== Glycosyl transferase, putative (PP_4938), Pseudomonas putida ==

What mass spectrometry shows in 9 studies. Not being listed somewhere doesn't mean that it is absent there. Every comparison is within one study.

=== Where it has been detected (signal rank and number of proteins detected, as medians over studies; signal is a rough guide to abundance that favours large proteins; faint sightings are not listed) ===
• cultured cells	no. 1200 of 2000 (9 studies, middle half 1100 to 1400)

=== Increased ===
• 1 g/L isoprenol vs glucose — Pseudomonas putida KT2440 wild-type cells carrying plasmid pTE518 — 2.7-fold (n=2)

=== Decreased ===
• CRISPRi PP_0368+PP_0528+PP_0812 vs control strain — Pseudomonas putida KT2440 CRISPRi strains engineered for isoprenol production — 7.6-fold (n=3)